# At5g12190, Splicing factor 3B subunit 6-like protein in Arabidopsis thaliana

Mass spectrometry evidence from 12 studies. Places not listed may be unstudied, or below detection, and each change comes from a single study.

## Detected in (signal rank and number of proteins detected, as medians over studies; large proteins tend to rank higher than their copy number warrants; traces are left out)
  root | #2800 of 7100 (4 studies, 1800 to 3200)
  whole plant | #3200 of 8500 (2 studies, 2100 to 4400)
  shoot | #3100 of 5200 (2 studies)
  seedling | #3300 of 5700 (4 studies, 2600 to 3600)
  seed | #5200 of 7800 (1 study)

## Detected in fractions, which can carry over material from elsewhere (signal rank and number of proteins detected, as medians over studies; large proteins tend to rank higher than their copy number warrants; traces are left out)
  seed, polysomes | #1700 of 6400 (1 study)

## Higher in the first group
  150 mM NaCl for 2 days vs untreated, in Col-0 [seedlings of Arabidopsis thaliana Col-0]: 5.6x (n=3)
  carbon starvation vs control with carbon, in atg5 knockout [Arabidopsis thaliana plants]: 3.2x (n=4)

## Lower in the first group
  carbon starvation vs control with carbon [Arabidopsis thaliana Col-0 plants]: 2x (n=4)